Oryza sativa Os08g0455800 (Os08g0455800 protein)

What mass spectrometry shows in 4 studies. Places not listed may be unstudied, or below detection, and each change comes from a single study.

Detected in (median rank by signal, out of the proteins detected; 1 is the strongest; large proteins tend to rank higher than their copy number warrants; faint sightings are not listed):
shoot (Oryza sativa with Rhizoctonia solani); rank 2100 of 4300 (1 study)
shoot; rank 2100 of 4300 (1 study)
leaf; rank 4900 of 7800 (3 studies, 3700 to 6300)